== MEC3 (DNA damage checkpoint control protein MEC3) in Saccharomyces cerevisiae ==

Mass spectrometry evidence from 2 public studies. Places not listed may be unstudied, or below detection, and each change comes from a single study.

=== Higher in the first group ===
• Saccharomyces cerevisiae chemostat cultures at dilution rate 0.2 per hour | nitrogen limitation (C/N 30) vs carbon limitation | 2× (n=2)
• Saccharomyces cerevisiae chemostat cultures at dilution rate 0.2 per hour | nitrogen limitation (C/N 50) vs carbon limitation | 2.7× (n=2)
• Saccharomyces cerevisiae chemostat cultures at dilution rate 0.2 per hour | nitrogen limitation (C/N 115) vs carbon limitation | 3.2× (n=2)

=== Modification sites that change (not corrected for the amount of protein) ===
• S368 phosphorylation (Q02574): Saccharomyces cerevisiae wild-type cells grown in synthetic dextrose complete medium | nitrogen starvation vs exponential growth, wild type | 2.3× lower (n=6)